# Gallus gallus D-3-phosphoglycerate dehydrogenase (PHGDH)

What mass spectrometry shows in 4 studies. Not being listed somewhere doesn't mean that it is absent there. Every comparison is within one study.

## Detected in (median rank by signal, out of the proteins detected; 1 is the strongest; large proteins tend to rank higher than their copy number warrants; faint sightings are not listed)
  liver; no. 110 of 3300 (2 studies, 29 to 200)
  embryonic fibroblasts; no. 250 of 2300 (1 study)
  brain; no. 660 of 6300 (1 study)
  skeletal muscle; no. 360 of 1000 (1 study)